**OPG130 39kDa core protein OPG130 in Vaccinia virus**

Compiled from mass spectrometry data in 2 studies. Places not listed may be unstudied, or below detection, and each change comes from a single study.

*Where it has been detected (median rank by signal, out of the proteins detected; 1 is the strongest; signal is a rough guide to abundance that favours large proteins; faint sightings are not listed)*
• HFFF-TERT fibroblasts (Homo sapiens with Vaccinia virus) | no. 140 of 7200 (1 study)

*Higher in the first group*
• vaccinia virus 4 h vs 18 h mock [human HFFF-TERT fibroblasts]: 2.3-fold (n=3)
• vaccinia virus 6 h vs 18 h mock [human HFFF-TERT fibroblasts]: 4.1-fold (n=3)
• vaccinia virus 8 h vs 18 h mock [human HFFF-TERT fibroblasts]: 9.6-fold (n=3)
• vaccinia virus 12 h vs 18 h mock [human HFFF-TERT fibroblasts]: 22-fold (n=3); this study has 3 more such comparisons
• vvDD-IL15 vaccinia virus infection vs mock [human PANC-1 pancreatic carcinoma cells]: 3.8-fold (n=4)
• vvDD-IL2 vaccinia virus infection vs mock [human PANC-1 pancreatic carcinoma cells]: 3.3-fold (n=4)

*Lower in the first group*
• MG132 (from 2 h after infection) vs no MG132, in vaccinia virus infection at 12 h [human HFFF-TERT fibroblasts]: 3.2-fold (n=3)

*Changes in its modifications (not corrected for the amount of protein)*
• S15 phosphorylation (P29191): vvDD-IL2 vaccinia virus infection vs mock [human PANC-1 pancreatic carcinoma cells]: 2-fold higher (n=4)
• S235 phosphorylation (P29191): vvDD-IL2 vaccinia virus infection vs mock [human PANC-1 pancreatic carcinoma cells]: 2.7-fold higher (n=4)
• S24 phosphorylation (P29191): vvDD-IL2 vaccinia virus infection vs mock [human PANC-1 pancreatic carcinoma cells]: 1.7-fold higher (n=4)
• S43 phosphorylation (P29191): vvDD-IL2 vaccinia virus infection vs mock [human PANC-1 pancreatic carcinoma cells]: 2.4-fold higher (n=4)
• S8 phosphorylation (P29191): vvDD-IL2 vaccinia virus infection vs mock [human PANC-1 pancreatic carcinoma cells]: 2.3-fold higher (n=4)
• T16 phosphorylation (P29191): vvDD-IL2 vaccinia virus infection vs mock [human PANC-1 pancreatic carcinoma cells]: 3-fold higher (n=4)
• T79 phosphorylation (P29191): vvDD-IL2 vaccinia virus infection vs mock [human PANC-1 pancreatic carcinoma cells]: 2.2-fold higher (n=4)